I79_001396, DNA helicase in Cricetulus griseus

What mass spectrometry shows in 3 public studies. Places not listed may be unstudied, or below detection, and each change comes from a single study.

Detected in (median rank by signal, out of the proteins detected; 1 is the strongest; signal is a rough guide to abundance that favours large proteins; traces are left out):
  CHO-K1GS cells | #130 of 4700 (1 study)
  CHO-K1 cells | #280 of 4400 (3 studies, 71 to 750)

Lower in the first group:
  non-antibody-producing CHO-K1GS cells grown in shake-flask culture | stationary phase (168 h) vs exponential growth phase (96 h) | 1.6× (n=4)